**Homo sapiens H2AC4 Histone H2A type 1-B/E [P04908]**

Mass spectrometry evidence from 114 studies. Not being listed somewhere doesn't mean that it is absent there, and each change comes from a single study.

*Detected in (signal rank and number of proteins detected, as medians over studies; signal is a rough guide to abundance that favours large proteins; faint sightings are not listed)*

- retina [rank 1 of 2100 (1 study)]
- Ramos cells [rank 4 of 4300 (2 studies, 1 to 7)]
- midbrain organoids [rank 15 of 6300 (1 study)]
- urinary bladder [rank 14 of 4600 (1 study)]
- KCNR cells [rank 21 of 8700 (1 study)]
- MAST109 cells [rank 40 of 8700 (1 study)]
- skeletal muscle fibers [rank 18 of 1500 (3 studies, 12 to 730)]
- BE(2)-C cells [rank 30 of 3500 (1 study)]
- Mast97 cells [rank 50 of 8700 (1 study)]
- brainstem organoids [rank 40 of 3000 (1 study)]
- prostate tumor xenograft [rank 33 of 1500 (1 study)]
- NBL-S cells [rank 59 of 3900 (1 study)]
- mammary xenograft tumor (Homo sapiens with Mus musculus) [rank 130 of 8100 (1 study)]
- CD4+ T cells [rank 120 of 4800 (2 studies, 110 to 120)]
- Hep3B2.1-7 cells [rank 150 of 6600 (1 study)]
- NLF cells [rank 110 of 3600 (1 study)]
- craniopharyngioma [rank 120 of 3600 (1 study)]
- low-grade serous ovarian carcinoma cell lines [rank 150 of 5500 (1 study)]
- SW480 and SW620 cells [rank 160 of 3700 (1 study)]
- Hs 578T cells [rank 220 of 5800 (1 study)]
- sural nerve [rank 91 of 920 (1 study)]
- dermis [rank 94 of 810 (1 study)]
- CA1 region of hippocampus [rank 250 of 5300 (1 study)]
- pancreatic neuroendocrine neoplasm [rank 320 of 7000 (1 study)]
- thyroid [rank 170 of 1900 (1 study)]
- tubulointerstitium [rank 150 of 1300 (1 study)]
- kidney cortex [rank 330 of 6200 (1 study)]
- lymph node [rank 190 of 2000 (1 study)]
- cartilage [rank 110 of 620 (1 study)]
- tear fluid [rank 260 of 3100 (3 studies, 250 to 2100)]
- meningioma [rank 150 of 1100 (1 study)]
- iPS cells [rank 300 of 3800 (2 studies, 180 to 410)]
- C-33 A cells [rank 180 of 1400 (1 study)]
- MCF7-TR cells [rank 180 of 1300 (1 study)]
- HFFF2 cells [rank 420 of 6700 (1 study)]
- SNU-423 cells [rank 420 of 6600 (1 study)]
- SiHa cells [rank 200 of 1400 (1 study)]
- LNCaP-abl cells [rank 250 of 1900 (1 study)]
- kidney [rank 300 of 2500 (3 studies, 60 to 900)]
- RPMI 8226 cells [rank 240 of 1600 (1 study)]
- tumor interstitial fluid [rank 360 of 2200 (1 study)]
- bronchoalveolar lavage fluid [rank 350 of 2000 (3 studies, 310 to 1100)]
- hippocampus [rank 550 of 4700 (2 studies, 340 to 750)]
- coronary artery [rank 240 of 880 (1 study)]
- cerebrospinal fluid (Homo sapiens with Streptococcus pneumoniae) [rank 110 of 160 (1 study)]
- HFFF2 cells (Homo sapiens with Human betaherpesvirus 5) [rank 740 of 6800 (1 study)]
- cervix [rank 200 of 460 (1 study)]
- cortex-derived Silk-Ovarioids [rank 230 of 580 (1 study)]
- BPH1 cells [rank 390 of 1600 (1 study)]
- Tig120 fibroblasts [rank 590 of 3500 (1 study)]
- intestine [rank 520 of 2600 (1 study)]
- iPSC-derived podocytes [rank 620 of 3400 (1 study)]
- bladder cancer cell lines [rank 760 of 4900 (1 study)]
- medulla-derived Silk-Ovarioids [rank 280 of 580 (1 study)]
- A673 cells [rank 1200 of 6300 (1 study)]
- thoracic aorta [rank 1200 of 6800 (1 study)]
- BJ fibroblasts [rank 810 of 2500 (1 study)]
- Caki-1 cells [rank 830 of 2200 (1 study)]
- myospheres [rank 880 of 2500 (1 study)]
- urothelial tumor cells [rank 1100 of 3700 (1 study)]
- neutrophils [rank 970 of 2700 (2 studies, 140 to 1800)]
- NCM460 cells [rank 690 of 1300 (1 study)]
- U-87 MG cells [rank 1400 of 5400 (2 studies, 710 to 2200)]
- urothelial tumoroids [rank 1200 of 3800 (1 study)]
- BT-20 cells [rank 1900 of 8100 (1 study)]
- differentiated neural progenitor cells [rank 1700 of 5900 (1 study)]
- esophagus [rank 2000 of 6000 (1 study)]
- 3D bone model [rank 1500 of 3300 (1 study)]
- Ishikawa cells [rank 2300 of 6800 (1 study)]
- perirhinal cortex [rank 2000 of 4900 (1 study)]
- iPSC-derived cardioids [rank 2000 of 4600 (1 study)]
- kidney organoids [rank 1700 of 3500 (1 study)]
- HBLAK cells [rank 1600 of 2400 (1 study)]
- internal thoracic artery endothelial cells [rank 2000 of 3000 (1 study)]
- coronary artery endothelial cells [rank 2100 of 3100 (1 study)]
- endothelial cells [rank 2600 of 4300 (1 study)]
- prefrontal cortex [rank 4100 of 8500 (1 study)]

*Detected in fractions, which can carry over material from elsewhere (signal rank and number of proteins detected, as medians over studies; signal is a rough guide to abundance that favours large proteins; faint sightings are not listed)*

- HCT116 cells, extracellular vesicles [rank 1 of 630 (1 study)]
- retina, extracellular vesicles [rank 10 of 1300 (1 study)]
- ovary, extracellular matrix-enriched fraction [rank 5 of 220 (1 study)]
- T cells, extracellular vesicles [rank 9 of 560 (1 study)]
- coronary artery endothelial cells, nucleus [rank 15 of 1200 (1 study)]
- musculoskeletal amyloidoma, Congo red-positive regions [rank 11 of 260 (1 study)]
- vascular smooth muscle cells, extracellular vesicles [rank 50 of 3900 (1 study)]
- bronchial epithelial cells, mucus [rank 56 of 4000 (1 study)]
- fallopian tube, extracellular matrix-enriched fraction [rank 10 of 120 (1 study)]
- adipose-derived mesenchymal stem cells, extracellular vesicles [rank 5 of 21 (1 study)]
- fetal cortex cerebroids, cellular CHAPS-soluble fraction [rank 61 of 2700 (1 study)]
- Jurkat cells, extracellular vesicles [rank 53 of 1600 (1 study)]
- nasal epithelial cells, mucus [rank 100 of 4000 (1 study)]
- RPE1 cells, chromatin [rank 120 of 4600 (1 study)]
- fimbria, extracellular matrix-enriched fraction [rank 19 of 110 (1 study)]
- placenta, extracellular matrix [rank 59 of 1100 (1 study)]
- HD-MB03 cells, nucleus [rank 85 of 2200 (1 study)]
- HEK293T cells, lysosomes [rank 97 of 2600 (1 study)]
- endothelial cells, extracellular vesicles [rank 78 of 1100 (1 study)]
- RPE-1 cells, cell-derived extracellular matrix [rank 90 of 1200 (1 study)]
- dermis, guanidine-extractable matrix [rank 36 of 140 (1 study)]
- HEK293 cells, polysome fractions 11-20 [rank 200 of 2300 (1 study)]
- HCT116 cells, mitochondria [rank 140 of 1000 (1 study)]
- aortic valve, core matrisome extract [rank 130 of 740 (1 study)]
- saliva, extracellular vesicles [rank 130 of 660 (1 study)]
- primary NK cells, extracellular vesicles [rank 220 of 1700 (1 study)]
- HEK293 cells, polysome fractions 9-10 [rank 370 of 2900 (1 study)]
- pancreatic cancer cell lines, nucleus [rank 710 of 2800 (1 study)]
- HCT116 cells, nucleus [rank 730 of 2700 (1 study)]

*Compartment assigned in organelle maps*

- nucleus [SGBS preadipocytes]

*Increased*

- subarachnoid hemorrhage vs control [cerebrospinal fluid from human patients]: 1.9x (n=4)
- 50 µM mitragynine (24 h) vs DMSO vehicle [human HT-29 colorectal adenocarcinoma cells]: 1.7x (n=5)
- hypoxia (1% O2, 48 h) then 5-day normoxic recovery vs normoxia at day 25 [iPSC-derived kidney organoids at day 25 of differentiation]: 2x (n=4)
- formalin-fixed paraffin-embedded vs fresh frozen preservation [WHO grade I meningioma tumour tissue from patients]: 5.3x (n=8)
- ALKAL2 with lorlatinib vs ALKAL2 alone, 24 h [human NB1 neuroblastoma cells]: 1.4x (n=2)
- cisplatin-induced drug-resistant cells vs parental [single human PC3 prostate cancer cells]: 2.1x (n=72)
- ST8Sia2 siRNA silencing vs transfection reagent alone, both infected with T. cruzi [human SH-SY5Y neuroblastoma cells infected with Trypanosoma cruzi]: 2x (n=3)
- early-onset Alzheimer's disease vs age-matched cognitively unimpaired younger controls [post-mortem middle temporal lobe grey matter from human donors]: 1.5x (n=11)

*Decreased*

- TGF-β1 (96 h) vs untreated [culture medium of human kidney PDGFRβ+ mesenchymal cells]: 1.5x (n=3)
- signet ring carcinoma cells vs non-cancerous epithelial cells [laser-microdissected cells from formalin-fixed prostate tissue of a patient with signet ring cell carcinoma]: 1.6x (n=3)
- palbociclib 6 days vs 2 days [human RPE1 cells arrested in G1 with palbociclib]: 1.5x (n=3)
- palbociclib alone (enlarged) vs palbociclib plus Torin1 for 6 days [human RPE1 cells arrested in G1 with palbociclib]: 3x (n=3)
- enlarged cells vs contact-inhibited cells, both in palbociclib for 6 days [human RPE1 cells arrested in G1 with palbociclib]: 2.2x (n=3)
- aging vs control [human WI-38 fibroblast cells]: 3.8x

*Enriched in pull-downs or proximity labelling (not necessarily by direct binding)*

- DPPA2 pull-down vs mouse IgG control, wild-type clones [RIME chromatin immunoprecipitations from human NCI-H661 lung cancer cells]: 3.2x (n=3)
- DPPA4 pull-down in wild-type vs DPPA2+4 double-knockout clones [RIME chromatin immunoprecipitations from human NCI-H661 lung cancer cells]: 6.5x (n=4)